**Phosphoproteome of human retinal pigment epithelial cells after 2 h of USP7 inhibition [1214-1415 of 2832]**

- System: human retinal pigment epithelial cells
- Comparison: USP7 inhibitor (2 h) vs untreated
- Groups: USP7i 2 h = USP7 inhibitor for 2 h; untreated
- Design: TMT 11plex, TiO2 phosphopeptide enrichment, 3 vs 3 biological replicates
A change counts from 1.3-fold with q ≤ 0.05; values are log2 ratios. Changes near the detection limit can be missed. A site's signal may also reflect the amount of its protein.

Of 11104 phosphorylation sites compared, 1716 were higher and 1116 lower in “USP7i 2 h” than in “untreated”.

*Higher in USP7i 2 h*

| gene | residue | protein id | description | log2 ratio | consistent replicates | q |
| --- | --- | --- | --- | --- | --- | --- |
| ARFGAP3 | S455 | Q9NP61 | ADP-ribosylation factor GTPase-activating protein 3 | +0.8 | 3/3 | 0.006 |
| TANC1 | S444 | Q9C0D5 | Protein TANC1 | +0.8 | 3/3 | 0.0002 |
| HMGN1/HMGN4/HMGN2/… | S25 | P05114 | Non-histone chromosomal protein HMG-14 | +0.8 | 3/3 | 0.0007 |
| MPZL1 | S260 | O95297 | Myelin protein zero-like protein 1 | +0.8 | 3/3 | 0.002 |
| DPYSL2 | S522 | Q16555 | Dihydropyrimidinase-related protein 2 | +0.8 | 3/3 | 0.001 |
| RECQL | S597 | P46063 | ATP-dependent DNA helicase Q1 | +0.8 | 3/3 | 0.0008 |
| THRAP3 | S575 | Q9Y2W1 | Thyroid hormone receptor-associated protein 3 | +0.8 | 3/3 | 0.006 |
| CEP170/PLIN5 | S1160 | Q5SW79 | Centrosomal protein of 170 kDa | +0.8 | 3/3 | 0.005 |
| MORF4L2 | S71 | Q15014 | Mortality factor 4-like protein 2 | +0.8 | 3/3 | 0.001 |
| FLNC | S2236 | Q14315 | Filamin-C | +0.8 | 3/3 | 0.004 |
| TUBA1B/TUBA1A/TUBA3D/… | T51 | P68363 | Tubulin alpha-1B chain | +0.8 | 3/3 | 0.002 |
| RETREG3 | S26 | Q86VR2 | Reticulophagy regulator 3 | +0.8 | 3/3 | 0.0002 |
| PARVA/PARVB | T36 | Q9NVD7 | Alpha-parvin | +0.8 | 3/3 | 0.04 |
| KIAA1671 | S749 | Q9BY89 | Uncharacterized protein KIAA1671 | +0.8 | 3/3 | 0.0002 |
| VASP | S239 | P50552 | Vasodilator-stimulated phosphoprotein | +0.8 | 3/3 | 0.0009 |
| CFL1 | S160 | P23528 | Cofilin-1 | +0.8 | 3/3 | 0.004 |
| SND1 | T240 | Q7KZF4 | Staphylococcal nuclease domain-containing protein 1 | +0.8 | 3/3 | 0.0008 |
| NUP153 | S334 | P49790 | Nuclear pore complex protein Nup153 | +0.8 | 3/3 | 0.0005 |
| AHNAK2 | T727 | Q8IVF2 | Protein AHNAK2 | +0.8 | 3/3 | 0.003 |
| GRSF1 | S118 | Q12849 | G-rich sequence factor 1 | +0.8 | 3/3 | 0.0006 |
| MRTFA | S385 | Q969V6 | Myocardin-related transcription factor A | +0.8 | 3/3 | 0.0004 |
| MAST4/MAST2/MAST1 | S1438 | O15021 | Microtubule-associated serine/threonine-protein kinase 4 | +0.8 | 3/3 | 0.001 |
| AKAP13 | T2411 | Q12802 | A-kinase anchor protein 13 | +0.8 | 3/3 | 0.0008 |
| TUBA1B/TUBA1A/TUBA3D/… | T361 | P68363 | Tubulin alpha-1B chain | +0.8 | 3/3 | 0.001 |
| CDCA3 | S94 | Q99618 | Cell division cycle-associated protein 3 | +0.8 | 3/3 | 0.001 |
| MYO9B | S1267 and/or T1271 | Q13459 | Unconventional myosin-IXb | +0.8 | 3/3 | 0.0002 |
| TUBB4B/TUBB4A/TUBB3 | T290 | P68371 | Tubulin beta-4B chain | +0.8 | 3/3 | 0.006 |
| ASXL1 | S430 | Q8IXJ9 | Polycomb group protein ASXL1 | +0.8 | 3/3 | 0.0002 |
| TNS3 | S811 | Q68CZ2 | Tensin-3 | +0.8 | 3/3 | 9e-05 |
| SLC1A5 | S9 | Q15758 | Neutral amino acid transporter B(0) | +0.8 | 3/3 | 0.002 |
| AHNAK2 | S1997 | Q8IVF2 | Protein AHNAK2 | +0.8 | 3/3 | 0.02 |
| UBASH3B | S377 | Q8TF42 | Ubiquitin-associated and SH3 domain-containing protein B | +0.8 | 3/3 | 0.005 |
| STK33 | S87 | Q9BYT3 | Serine/threonine-protein kinase 33 | +0.8 | 3/3 | 0.0002 |
| PUS7 | T610 | Q96PZ0 | Pseudouridylate synthase 7 homolog | +0.8 | 3/3 | 0.006 |
| MYO5A | S1652 | Q9Y4I1 | Unconventional myosin-Va | +0.8 | 3/3 | 0.001 |
| PLRG1 | S119 | O43660 | Pleiotropic regulator 1 | +0.8 | 3/3 | 0.002 |
| NCAPH | T49 | Q15003 | Condensin complex subunit 2 | +0.8 | 3/3 | 0.002 |
| ASAP3 | S862 | Q8TDY4 | Arf-GAP with SH3 domain, ANK repeat and PH domain-containing protein 3 | +0.8 | 3/3 | 0.004 |
| SLC2A1 | S490 | P11166 | Solute carrier family 2, facilitated glucose transporter member 1 | +0.8 | 3/3 | 0.009 |
| PHLDB1 | S430 | Q86UU1 | Pleckstrin homology-like domain family B member 1 | +0.8 | 3/3 | 0.002 |
| EML3 | S197 | Q32P44 | Echinoderm microtubule-associated protein-like 3 | +0.8 | 3/3 | 0.0001 |
| LIMCH1 | S169 | Q9UPQ0 | LIM and calponin homology domains-containing protein 1 | +0.8 | 3/3 | 0.0003 |
| KLC2 | S428 | Q9H0B6 | Kinesin light chain 2 | +0.8 | 3/3 | 0.0008 |
| PARVA | S4 | Q9NVD7 | Alpha-parvin | +0.8 | 3/3 | 0.0002 |
| PTPN12 | S449 | Q05209 | Tyrosine-protein phosphatase non-receptor type 12 | +0.8 | 3/3 | 0.0009 |
| AKAP12 | T1264 | Q02952 | A-kinase anchor protein 12 | +0.8 | 3/3 | 0.008 |
| TWF1 | S143 | Q12792 | Twinfilin-1 | +0.8 | 3/3 | 0.0002 |
| DTNBP1 | S11 | Q96EV8 | Dysbindin | +0.8 | 3/3 | 0.04 |
| PTPN14 | T323 | Q15678 | Tyrosine-protein phosphatase non-receptor type 14 | +0.8 | 3/3 | 0.002 |
| CDK9 | S347 | P50750 | Cyclin-dependent kinase 9 | +0.8 | 3/3 | 0.0008 |
| RANBP2 | T1146 | P49792 | E3 SUMO-protein ligase RanBP2 | +0.8 | 3/3 | 0.01 |
| PARD3 | S1223 | Q8TEW0 | Partitioning defective 3 homolog | +0.8 | 3/3 | 0.02 |
| HNRNPM | S513 | P52272 | Heterogeneous nuclear ribonucleoprotein M | +0.8 | 3/3 | 0.0004 |
| DST | S237 | Q03001 | Dystonin | +0.8 | 3/3 | 0.001 |
| FLNC | S2233 | Q14315 | Filamin-C | +0.8 | 3/3 | 0.0001 |
| RAI14 | T297 | Q9P0K7 | Ankycorbin | +0.8 | 3/3 | 0.01 |
| DENND5B | S1076 | Q6ZUT9 | DENN domain-containing protein 5B | +0.8 | 3/3 | 0.002 |
| GATAD2B | S486 | Q8WXI9 | Transcriptional repressor p66-beta | +0.8 | 3/3 | 0.0009 |
| PPP1R12A | S912 | O14974 | Protein phosphatase 1 regulatory subunit 12A | +0.8 | 3/3 | 0.01 |
| UGP2 | S13 | Q16851 | UTP--glucose-1-phosphate uridylyltransferase | +0.8 | 3/3 | 0.0007 |
| UBAP2L | S992 | Q14157 | Ubiquitin-associated protein 2-like | +0.8 | 3/3 | 9e-05 |
| RBM34 | S146 | P42696 | RNA-binding protein 34 | +0.8 | 3/3 | 0.0008 |
| SFPQ | S273 | P23246 | Splicing factor, proline- and glutamine-rich | +0.8 | 3/3 | 0.0002 |
| PHKA2 | S729 | P46019 | Phosphorylase b kinase regulatory subunit alpha, liver isoform | +0.8 | 3/3 | 0.0008 |
| ERBB2 | S998 | P04626 | Receptor tyrosine-protein kinase erbB-2 | +0.8 | 3/3 | 0.0003 |
| CLCN6 | S684 | P51797 | H(+)/Cl(-) exchange transporter 6 | +0.8 | 3/3 | 0.0003 |
| ZDHHC5 | S401 | Q9C0B5 | Palmitoyltransferase ZDHHC5 | +0.8 | 3/3 | 0.003 |
| AHNAK2 | S4419 | Q8IVF2 | Protein AHNAK2 | +0.8 | 3/3 | 0.002 |
| SRFBP1 | S367 | Q8NEF9 | Serum response factor-binding protein 1 | +0.8 | 3/3 | 0.006 |
| SRRT | S136 | Q9BXP5 | Serrate RNA effector molecule homolog | +0.8 | 3/3 | 0.0005 |
| NAV3 | S1189 | Q8IVL0 | Neuron navigator 3 | +0.7 | 3/3 | 0.0005 |
| HDGF | S103 | P51858 | Hepatoma-derived growth factor | +0.7 | 3/3 | 0.004 |
| LYAR | S276 | Q9NX58 | Cell growth-regulating nucleolar protein | +0.7 | 3/3 | 0.0001 |
| KRT8 | T26 | P05787 | Keratin, type II cytoskeletal 8 | +0.7 | 3/3 | 0.001 |
| GTF2I | S722 | P78347 | General transcription factor II-I | +0.7 | 3/3 | 0.003 |
| TRMT5 | T494 | Q32P41 | tRNA (guanine(37)-N(1))-methyltransferase | +0.7 | 3/3 | 0.002 |
| RPS20 | S93 | P60866 | Small ribosomal subunit protein uS10 | +0.7 | 3/3 | 0.003 |
| ARHGAP29 | S190 | Q52LW3 | Rho GTPase-activating protein 29 | +0.7 | 3/3 | 0.006 |
| RFC1 | S396 | P35251 | Replication factor C subunit 1 | +0.7 | 3/3 | 0.0008 |
| PCM1 | S1304 | Q15154 | Pericentriolar material 1 protein | +0.7 | 3/3 | 0.0007 |
| TUBA1B/TUBA1A/TUBA3D/… | S287 | P68363 | Tubulin alpha-1B chain | +0.7 | 3/3 | 0.0004 |
| RECQL | S602 | P46063 | ATP-dependent DNA helicase Q1 | +0.7 | 3/3 | 0.01 |
| DBNL | S283 | Q9UJU6 | Drebrin-like protein | +0.7 | 3/3 | 0.001 |
| AHCTF1 | S1884 | Q8WYP5 | Protein ELYS | +0.7 | 3/3 | 0.002 |
| CDCA3 | S222 | Q99618 | Cell division cycle-associated protein 3 | +0.7 | 3/3 | 0.004 |
| ANLN | S642 | Q9NQW6 | Anillin | +0.7 | 3/3 | 0.003 |
| DYNC1H1 | S4162 | Q14204 | Cytoplasmic dynein 1 heavy chain 1 | +0.7 | 3/3 | 0.004 |
| LAS1L | S441 | Q9Y4W2 | Ribosomal biogenesis protein LAS1L | +0.7 | 3/3 | 0.0006 |
| RASAL2 | S928 | Q9UJF2 | Ras GTPase-activating protein nGAP | +0.7 | 3/3 | 0.002 |
| ESCO2 | S244 | Q56NI9 | N-acetyltransferase ESCO2 | +0.7 | 3/3 | 0.0007 |
| SMG8 | S469 | Q8ND04 | Nonsense-mediated mRNA decay factor SMG8 | +0.7 | 3/3 | 0.0007 |
| GTF2B | S92 | Q00403 | Transcription initiation factor IIB | +0.7 | 3/3 | 0.0005 |
| PRKD1 | S239 | Q15139 | Serine/threonine-protein kinase D1 | +0.7 | 3/3 | 0.02 |
| KIAA0930 | S362 | Q6ICG6 | Uncharacterized protein KIAA0930 | +0.7 | 3/3 | 0.0004 |
| PARVA | S62 | Q9NVD7 | Alpha-parvin | +0.7 | 3/3 | 0.03 |
| HECTD1 | S1571 | Q9ULT8 | E3 ubiquitin-protein ligase HECTD1 | +0.7 | 3/3 | 0.005 |
| PTMS | S2 and/or S5 | P20962 | Parathymosin | +0.7 | 3/3 | 0.003 |
| RILPL1 | S358 | Q5EBL4 | RILP-like protein 1 | +0.7 | 3/3 | 0.01 |
| RANBP2 | S1942 | P49792 | E3 SUMO-protein ligase RanBP2 | +0.7 | 3/3 | 0.004 |
| CD2AP | S458 | Q9Y5K6 | CD2-associated protein | +0.7 | 3/3 | 0.002 |
| CENPF | S3079 | P49454 | Centromere protein F | +0.7 | 3/3 | 0.0002 |

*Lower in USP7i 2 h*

| symbol | site | accession | description | log2 ratio | consistent replicates | q |
| --- | --- | --- | --- | --- | --- | --- |
| SEPTIN9 | S82 | Q9UHD8 | Septin-9 | -0.6 | 3/3 | 0.002 |
| ZMYM4 | S242 | Q5VZL5 | Zinc finger MYM-type protein 4 | -0.6 | 3/3 | 0.009 |
| VIM | S339 | P08670 | Vimentin | -0.6 | 3/3 | 0.005 |
| SUDS3 | S45 and/or T49 and/or S53 | Q9H7L9 | Sin3 histone deacetylase corepressor complex component SDS3 | -0.6 | 3/3 | 0.0009 |
| SRRM2 | S1582 | Q9UQ35 | Serine/arginine repetitive matrix protein 2 | -0.6 | 3/3 | 0.004 |
| CWC22 | S61 | Q9HCG8 | Pre-mRNA-splicing factor CWC22 homolog | -0.6 | 3/3 | 0.02 |
| PTRH2 | S57 | Q9Y3E5 | Peptidyl-tRNA hydrolase 2, mitochondrial | -0.6 | 3/3 | 0.02 |
| H1-5 | T9 | P16401 | Histone H1.5 | -0.6 | 3/3 | 0.003 |
| SEC62 | T158 | Q99442 | Translocation protein SEC62 | -0.6 | 3/3 | 0.002 |
| SMARCAD1 | S127 | Q9H4L7 | SWI/SNF-related matrix-associated actin-dependent regulator of chromatin subfamily A containing DEAD/H box 1 | -0.6 | 3/3 | 0.01 |
| ZHX1 | S47 and/or S48 | Q9UKY1 | Zinc fingers and homeoboxes protein 1 | -0.6 | 3/3 | 0.01 |
| MACF1 | S7333 | Q9UPN3 | Microtubule-actin cross-linking factor 1, isoforms 1/2/3/4/5 | -0.6 | 3/3 | 0.002 |
| LRWD1 | S259 | Q9UFC0 | Leucine-rich repeat and WD repeat-containing protein 1 | -0.6 | 3/3 | 0.0009 |
| SPECC1L | S384 and/or S385 | Q69YQ0 | Cytospin-A | -0.6 | 3/3 | 0.003 |
| ANXA2/ANXA2P2 | S127 | P07355 | Annexin A2 | -0.6 | 3/3 | 0.02 |
| SHCBP1 | S634 | Q8NEM2 | SHC SH2 domain-binding protein 1 | -0.5 | 3/3 | 0.01 |
| PHF2 | S1059 | O75151 | Lysine-specific demethylase PHF2 | -0.5 | 3/3 | 0.003 |
| ATAD2 | S41 | Q6PL18 | ATPase family AAA domain-containing protein 2 | -0.5 | 3/3 | 0.03 |
| SRRM2 | S1621 | Q9UQ35 | Serine/arginine repetitive matrix protein 2 | -0.5 | 3/3 | 0.0008 |
| AKAP12 | S627 | Q02952 | A-kinase anchor protein 12 | -0.5 | 3/3 | 0.002 |
| CD2BP2 | S46 | O95400 | CD2 antigen cytoplasmic tail-binding protein 2 | -0.5 | 3/3 | 0.03 |
| AEBP2 | S371 | Q6ZN18 | Zinc finger protein AEBP2 | -0.5 | 3/3 | 0.001 |
| ITPRID2 | S737 | P28290 | Protein ITPRID2 | -0.5 | 3/3 | 0.04 |
| NUMA1 | S1853 | Q14980 | Nuclear mitotic apparatus protein 1 | -0.5 | 3/3 | 0.001 |
| HSF1 | S363 | Q00613 | Heat shock factor protein 1 | -0.5 | 3/3 | 0.002 |
| PHF8 | S857 | Q9UPP1 | Histone lysine demethylase PHF8 | -0.5 | 3/3 | 0.005 |
| ALG3 | S11 | Q92685 | Dol-P-Man:Man(5)GlcNAc(2)-PP-Dol alpha-1,3-mannosyltransferase | -0.5 | 3/3 | 0.04 |
| MKI67 | S1679 | P46013 | Proliferation marker protein Ki-67 | -0.5 | 3/3 | 0.002 |
| AHCTF1 | S1222 | Q8WYP5 | Protein ELYS | -0.5 | 3/3 | 0.002 |
| SRRM2 | S2692 | Q9UQ35 | Serine/arginine repetitive matrix protein 2 | -0.5 | 3/3 | 0.008 |
| SRRM2 | S1581 | Q9UQ35 | Serine/arginine repetitive matrix protein 2 | -0.5 | 3/3 | 0.005 |
| NKTR | S379 | P30414 | NK-tumor recognition protein | -0.5 | 3/3 | 0.002 |
| TMPO | S442 | P42166 | Lamina-associated polypeptide 2, isoform alpha | -0.5 | 3/3 | 0.03 |
| WNK1 | S2 | Q9H4A3 | Serine/threonine-protein kinase WNK1 | -0.5 | 3/3 | 0.0005 |
| AP3D1 | S632 and/or S634 | O14617 | AP-3 complex subunit delta-1 | -0.5 | 3/3 | 0.01 |
| TYW3 | S236 | Q6IPR3 | tRNA wybutosine-synthesizing protein 3 homolog | -0.5 | 3/3 | 0.01 |
| REV3L | S1983 | O60673 | DNA polymerase zeta catalytic subunit | -0.5 | 3/3 | 0.003 |
| PPFIA1 | S242 | Q13136 | Liprin-alpha-1 | -0.5 | 3/3 | 0.001 |
| MZT2B | S152 | Q6NZ67 | Mitotic-spindle organizing protein 2B | -0.5 | 3/3 | 0.001 |
| EIF3A | S584 | Q14152 | Eukaryotic translation initiation factor 3 subunit A | -0.5 | 3/3 | 0.009 |
| FLCN | S73 | Q8NFG4 | Folliculin | -0.5 | 3/3 | 0.03 |
| EPB41L1 | S564 | Q9H4G0 | Band 4.1-like protein 1 | -0.5 | 3/3 | 0.004 |
| SHROOM3 | S1725 | Q8TF72 | Protein Shroom3 | -0.5 | 3/3 | 0.01 |
| NAA10 | S205 | P41227 | N-alpha-acetyltransferase 10 | -0.5 | 3/3 | 0.001 |
| ARHGEF12 | T736 | Q9NZN5 | Rho guanine nucleotide exchange factor 12 | -0.5 | 3/3 | 0.002 |
| SRRM2 | S1517 | Q9UQ35 | Serine/arginine repetitive matrix protein 2 | -0.5 | 3/3 | 0.005 |
| HNRNPUL2 | S185 | Q1KMD3 | Heterogeneous nuclear ribonucleoprotein U-like protein 2 | -0.5 | 3/3 | 0.001 |
| AHCTF1 | S1218 | Q8WYP5 | Protein ELYS | -0.5 | 3/3 | 0.001 |
| WDFY3 | S2278 | Q8IZQ1 | WD repeat and FYVE domain-containing protein 3 | -0.5 | 3/3 | 0.002 |
| RSF1 | T1305 | Q96T23 | Remodeling and spacing factor 1 | -0.5 | 3/3 | 0.004 |
| PHF2 | S882 | O75151 | Lysine-specific demethylase PHF2 | -0.5 | 3/3 | 0.002 |
| YLPM1 | S1303 | P49750 | YLP motif-containing protein 1 | -0.5 | 3/3 | 0.03 |
| PRPF6 | S143 | O94906 | Pre-mRNA-processing factor 6 | -0.5 | 3/3 | 0.004 |
| OSBP | S351 | P22059 | Oxysterol-binding protein 1 | -0.5 | 3/3 | 0.002 |
| ERCC5 | S526 | P28715 | DNA excision repair protein ERCC-5 | -0.5 | 3/3 | 0.01 |
| SNX27 | S62 | Q96L92 | Sorting nexin-27 | -0.5 | 3/3 | 0.01 |
| USP24 | S1141 | Q9UPU5 | Ubiquitin carboxyl-terminal hydrolase 24 | -0.5 | 3/3 | 0.002 |
| SRRM2 | S1521 | Q9UQ35 | Serine/arginine repetitive matrix protein 2 | -0.5 | 3/3 | 0.006 |
| EDC3 | S131 | Q96F86 | Enhancer of mRNA-decapping protein 3 | -0.5 | 3/3 | 0.001 |
| ORC6 | T195 | Q9Y5N6 | Origin recognition complex subunit 6 | -0.5 | 3/3 | 0.005 |
| PTMA | T107 | P06454 | Prothymosin alpha | -0.5 | 3/3 | 0.009 |
| BPNT2 | S87 | Q9NX62 | Golgi-resident adenosine 3',5'-bisphosphate 3'-phosphatase | -0.5 | 3/3 | 0.01 |
| NOL8 | S660 | Q76FK4 | Nucleolar protein 8 | -0.5 | 3/3 | 0.004 |
| ARHGAP35 | S985 | Q9NRY4 | Rho GTPase-activating protein 35 | -0.5 | 3/3 | 0.04 |
| FNDC3B | S208 | Q53EP0 | Fibronectin type III domain-containing protein 3B | -0.5 | 3/3 | 0.001 |
| DCBLD2 | S724 | Q96PD2 | Discoidin, CUB and LCCL domain-containing protein 2 | -0.5 | 3/3 | 0.006 |
| TMPO | T160 | P42166 | Lamina-associated polypeptide 2, isoform alpha | -0.5 | 3/3 | 0.003 |
| GTPBP4 | S472 | Q9BZE4 | GTP-binding protein 4 | -0.5 | 3/3 | 0.02 |
| WTIP | S96 | A6NIX2 | Wilms tumor protein 1-interacting protein | -0.5 | 3/3 | 0.03 |
| GTF3C3 | S43 | Q9Y5Q9 | General transcription factor 3C polypeptide 3 | -0.5 | 3/3 | 0.0005 |
| ADAT1 | S191 | Q9BUB4 | tRNA-specific adenosine deaminase 1 | -0.5 | 3/3 | 0.003 |
| ADD2 | S592 | P35612 | Beta-adducin | -0.5 | 3/3 | 0.002 |
| H1-4 | T18 | P10412 | Histone H1.4 | -0.5 | 3/3 | 0.005 |
| TAF15 | S438 | Q92804 | TATA-binding protein-associated factor 2N | -0.5 | 3/3 | 0.002 |
| RFC1 | S312 | P35251 | Replication factor C subunit 1 | -0.5 | 3/3 | 0.0007 |
| NAV1 | S296 | Q8NEY1 | Neuron navigator 1 | -0.5 | 3/3 | 0.007 |
| RSF1 | S1310 | Q96T23 | Remodeling and spacing factor 1 | -0.5 | 3/3 | 0.009 |
| DAPK1 | S289 | P53355 | Death-associated protein kinase 1 | -0.5 | 3/3 | 0.004 |
| NSRP1 | T275 | Q9H0G5 | Nuclear speckle splicing regulatory protein 1 | -0.5 | 3/3 | 0.001 |
| AKAP1 | S444 | Q92667 | A-kinase anchor protein 1, mitochondrial | -0.5 | 3/3 | 0.02 |
| UTP3 | S365 and/or S368 | Q9NQZ2 | Something about silencing protein 10 | -0.5 | 3/3 | 0.04 |
| GLCCI1 | S145 and/or S148 | Q86VQ1 | Glucocorticoid-induced transcript 1 protein | -0.5 | 3/3 | 0.01 |
| CCNB2 | S92 | O95067 | G2/mitotic-specific cyclin-B2 | -0.5 | 3/3 | 0.003 |
| CETP | S56 | P11597 | Cholesteryl ester transfer protein | -0.5 | 3/3 | 0.03 |
| RPA1 | S384 | P27694 | Replication protein A 70 kDa DNA-binding subunit | -0.5 | 3/3 | 0.003 |
| CCNL2 | S330 | Q96S94 | Cyclin-L2 | -0.5 | 3/3 | 0.02 |
| H1-5 | T138 | P16401 | Histone H1.5 | -0.5 | 3/3 | 0.01 |
| MRGBP | S195 | Q9NV56 | MRG/MORF4L-binding protein | -0.5 | 3/3 | 0.03 |
| SEC62 | T375 | Q99442 | Translocation protein SEC62 | -0.5 | 3/3 | 0.009 |
| FGD6 | S515 | Q6ZV73 | FYVE, RhoGEF and PH domain-containing protein 6 | -0.5 | 3/3 | 0.005 |
| MAN2A2 | S665 and/or S670 | P49641 | Alpha-mannosidase 2x | -0.5 | 3/3 | 0.002 |
| RETREG3 | S436 | Q86VR2 | Reticulophagy regulator 3 | -0.5 | 3/3 | 0.02 |
| DTNBP1 | S316 and/or S321 | Q96EV8 | Dysbindin | -0.5 | 3/3 | 0.009 |
| MAP1B | S1298 | P46821 | Microtubule-associated protein 1B | -0.5 | 3/3 | 0.001 |
| RNPC3 | S108 | Q96LT9 | RNA-binding region-containing protein 3 | -0.5 | 3/3 | 0.003 |
| SRSF6 | S303 | Q13247 | Serine/arginine-rich splicing factor 6 | -0.5 | 3/3 | 0.004 |
| NUFIP2 | S212 | Q7Z417 | FMR1-interacting protein NUFIP2 | -0.5 | 3/3 | 0.002 |
| PTPN14 | S314 | Q15678 | Tyrosine-protein phosphatase non-receptor type 14 | -0.5 | 3/3 | 0.002 |
| CCDC167 | S42 | Q9P0B6 | Coiled-coil domain-containing protein 167 | -0.5 | 3/3 | 0.001 |
| VIM | T327 | P08670 | Vimentin | -0.5 | 3/3 | 0.002 |
| VANGL2/VANGL1 | S517 and/or S520 | Q9ULK5 | Vang-like protein 2 | -0.5 | 3/3 | 0.02 |